== Saccharomyces cerevisiae VPS60 (Vacuolar protein-sorting-associated protein 60) ==

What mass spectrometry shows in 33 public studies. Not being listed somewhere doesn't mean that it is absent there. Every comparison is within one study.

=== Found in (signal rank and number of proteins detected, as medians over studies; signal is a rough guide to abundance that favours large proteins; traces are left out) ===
cultured cells; #1600 of 3800 (28 studies, middle half 1300 to 2200)
colonies; #1700 of 2500 (1 study)

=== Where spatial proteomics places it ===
vacuole; yeast cells

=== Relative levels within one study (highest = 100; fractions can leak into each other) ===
fractions of cultured cells: 50 kDa filter retentate 100, 30 kDa filter retentate 68, 100 kDa filter retentate 49

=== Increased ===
tunicamycin (4 h) vs untreated — wild-type Saccharomyces cerevisiae cells grown in SCD medium — 1.8x (n=4)

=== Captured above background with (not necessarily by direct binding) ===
DestniID-Odc1 proximity labeling vs empty-vector control — streptavidin pull-downs of desthiobiotin-labeled proteins from Saccharomyces cerevisiae cells — quantified only in DestniID-Odc1 (n=3)

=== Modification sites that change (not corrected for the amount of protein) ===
S12 phosphorylation (Q03390): 8 days of starvation vs exponential growth, both untreated — Saccharomyces cerevisiae cells grown in SD medium — 9.1x higher (n=3)